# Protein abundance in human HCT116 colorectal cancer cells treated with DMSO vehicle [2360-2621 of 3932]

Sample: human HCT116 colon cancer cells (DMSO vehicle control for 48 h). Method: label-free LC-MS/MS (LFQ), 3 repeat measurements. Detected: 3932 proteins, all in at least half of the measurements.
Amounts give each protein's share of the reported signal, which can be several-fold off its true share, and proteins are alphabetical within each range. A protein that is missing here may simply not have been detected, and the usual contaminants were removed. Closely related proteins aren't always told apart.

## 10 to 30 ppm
gene,accession
ABCC1,P33527
ABI1,Q8IZP0
ABRACL,Q9P1F3
ACYP1,P07311
ADAM9,Q13443
ADD1,P35611
ADGRE5,P48960
AFG2A,Q8NB90
ANAPC7,Q9UJX3
ANLN,Q9NQW6
ARFGEF2,Q9Y6D5
ARGLU1,Q9NWB6
ARHGAP12,Q8IWW6
ARHGAP17,Q68EM7
ARHGEF7,Q14155
ARPC1A,Q92747
ASL,P04424
ATG3,Q9NT62
ATL2,Q8NHH9
ATP13A1,Q9HD20
ATP6V1H,Q9UI12
BAIAP2L1,Q9UHR4
BOD1L1,Q8NFC6
BRI3BP,Q8WY22
BRK1,Q8WUW1
BTAF1,O14981
BUD23,O43709
C11orf54,Q9H0W9
CAV2,P51636
CD2BP2,O95400
CD46,P15529
CDC42BPB,Q9Y5S2
CDK2AP1/CDK2AP2,O14519
CERS2,Q96G23
CFL2,Q9Y281
CHAF1B,Q13112
CHMP1B,Q7LBR1
CHMP4A,Q9BY43
CIAO2B,Q9Y3D0
CLNS1A,P54105
CLPB,Q9H078
CMAS,Q8NFW8
CNOT9,Q92600
COG2,Q14746
COPS7A,Q9UBW8
COPS7B,Q9H9Q2
COPZ1,P61923
CPT2,P23786
CRNKL1,Q9BZJ0
CTCF,P49711
CUEDC2,Q9H467
CWC22,Q9HCG8
CZIB,Q9NWV4
DAG1,Q14118
DBR1,Q9UK59
DCUN1D1,Q96GG9
DDX56,Q9NY93
DHODH,Q02127
DHX16,O60231
DHX36,Q9H2U1
DIAPH3,Q9NSV4
DNAJA4,Q8WW22
DPF2,Q92785
DPP9,Q86TI2
DR1,Q01658
DRG2,P55039
DST,Q03001
EFR3A,Q14156
EIF2B3,Q9NR50
EIF2B5,Q13144
ELMOD2,Q8IZ81
ELP2,Q6IA86
EPS8,Q12929
ERGIC1,Q969X5
EXOSC1,Q9Y3B2
EXOSC5,Q9NQT4
FAF1,Q9UNN5
FAM114A1,Q8IWE2
FBXO22,Q8NEZ5
FECH,P22830
FERMT2,Q96AC1
FKBP10,Q96AY3
FKBP8,Q14318
GALM,Q96C23
GEMIN4,P57678
GLRX,P35754
GMPPA,Q96IJ6
GNA13,Q14344
GNS,P15586
GOLGA3,Q08378
GOLM1,Q8NBJ4
GOLPH3,Q9H4A6
GOPC,Q9HD26
GPKOW,Q92917
GTF2E2,P29084
HAGH,Q16775
HERC4,Q5GLZ8
HEXA,P06865
HINT2,Q9BX68
HIP1R,O75146
HLTF,Q14527
HMGCL,P35914
IFITM3,Q01628
IMPDH1,P20839
INTS3,Q68E01
IRF2BPL,Q9H1B7
KDELR1,P24390
KIF21A,Q7Z4S6
KRI1,Q8N9T8
KYAT3,Q6YP21
LAMTOR1,Q6IAA8
LARP4,Q71RC2
LEMD3,Q9Y2U8
LIG3,P49916
LLGL1,Q15334
LRRK2,Q5S007
LZIC,Q8WZA0
MAIP1,Q8WWC4
MAK16,Q9BXY0
MBD3,O95983
MCCC2,Q9HCC0
MORF4L1,Q9UBU8
MPI,P34949
MRM3,Q9HC36
MRPL14,Q6P1L8
MRPL17,Q9NRX2
MRPL21,Q7Z2W9
MRPL24,Q96A35
MRPL41,Q8IXM3
MRPS18A,Q9NVS2
MRPS21,P82921
MRPS25,P82663
MT-ATP8,P03928
MTOR,P42345
MYL9,P24844
MYO1E,Q12965
NAPG,Q99747
NCBP3,Q53F19
NDRG3,Q9UGV2
NDUFA6,P56556
NDUFB7,P17568
NDUFC2/NDUFC2-KCTD14,O95298
NDUFS7,O75251
NEK9,Q8TD19
NELFE,P18615
NENF,Q9UMX5
NFKB1,P19838
NIT1,Q86X76
NOL3,O60936
NOL7,Q9UMY1
NOL9,Q5SY16
NOP9,Q86U38
NPTN,Q9Y639
NR2C1,P13056
NUBP1,P53384
NUP188,Q5SRE5
NUP35,Q8NFH5
NUP43,Q8NFH3
NUP88,Q99567
ORC3,Q9UBD5
OTUD6B,Q8N6M0
OXA1L,Q15070
OXSM,Q9NWU1
PACSIN3,Q9UKS6
PAWR,Q96IZ0
PAXX,Q9BUH6
PBDC1,Q9BVG4
PCYT1A,P49585
PDCD4,Q53EL6
PIH1D1,Q9NWS0
PIN4,Q9Y237
PIR,O00625
PM20D2,Q8IYS1
POGZ,Q7Z3K3
POLR1D,P0DPB6
POLR1E,Q9GZS1
POLRMT,O00411
PPP2R1B,P30154
PPP4C,P60510
PQBP1,O60828
PRCP,P42785
PRKACA,P17612
PRRC1,Q96M27
PSMG2,Q969U7
PTPN6,P29350
PURA,Q00577
QDPR,P09417
QRICH1,Q2TAL8
RAB13,P51153
RAB23,Q9ULC3
RAB25,P57735
RAB3GAP2,Q9H2M9
RABGGTB,P53611
RAP1A,P62834
RB1,P06400
RBFOX2/RBFOX1/RBFOX3,O43251
RDH13,Q8NBN7
REPS1,Q96D71
RIDA,P52758
RIF1,Q5UIP0
RING1,Q06587
RNGTT,O60942
RNMT,O43148
ROCK1,Q13464
RPE,Q96AT9
RPIA,P49247
RPS6KA3,P51812
SAP30BP,Q9UHR5
SAR1B,Q9Y6B6
SCARB2,Q14108
SCPEP1,Q9HB40
SCRN2,Q96FV2
SCYL1,Q96KG9
SEC24B,O95487
SHPK,Q9UHJ6
SLC25A4,P12235
SLC38A1,Q9H2H9
SNAP29,O95721
SPATS2,Q86XZ4
SPINT2,O43291
SQSTM1,Q13501
SRP19,P09132
SRSF4,Q08170
SRXN1,Q9BYN0
SSU72,Q9NP77
STAG2,Q8N3U4
SULT1A4/SULT1A3,P0DMN0
TBC1D4,O60343
TBCE,Q15813
TBK1,Q9UHD2
TELO2,Q9Y4R8
TEX10,Q9NXF1
THYN1,Q9P016
TRIM47,Q96LD4
TRMT1L,Q7Z2T5
TRUB1,Q8WWH5
TTI1,O43156
TUBB4A,P04350
TXN2,Q99757
TXNL4A,P83876
TYMS,P04818
UACA,Q9BZF9
UBE2C,O00762
UBE2H,P62256
UBE2T,Q9NPD8
UBQLN2,Q9UHD9
UBR7,Q8N806
USP47,Q96K76
UTP11,Q9Y3A2
UTRN,P46939
VAV2,P52735
WAPL,Q7Z5K2
WASF2,Q9Y6W5
WDR33,Q9C0J8
WRNIP1,Q96S55
WTAP,Q15007
XRCC1,P18887
XRCC4,Q13426
ZC3H11A,O75152
ZC3H18,Q86VM9
ZNF438,Q7Z4V0
ZNG1A/ZNG1B/ZNG1E/…,Q9BRT8